# Tubulin beta-3 chain (TUBB3), Arabidopsis thaliana

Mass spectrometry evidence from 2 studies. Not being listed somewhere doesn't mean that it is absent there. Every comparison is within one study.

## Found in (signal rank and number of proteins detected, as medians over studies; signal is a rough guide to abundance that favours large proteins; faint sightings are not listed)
seed: #390 of 1400 (1 study)

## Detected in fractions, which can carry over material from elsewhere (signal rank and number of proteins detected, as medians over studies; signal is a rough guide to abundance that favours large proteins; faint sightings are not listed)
cotyledon, soluble fraction: #540 of 1800 (1 study)

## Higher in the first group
seeds of Arabidopsis thaliana Col-0; 26 h vs 6 h after imbibition: 3.2x (n=3)
seeds of Arabidopsis thaliana Col-0; 48 h vs 26 h after imbibition: 1.7x (n=3)

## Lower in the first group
seeds of Arabidopsis thaliana Col-0; 72 h vs 48 h after imbibition: 1.9x (n=3)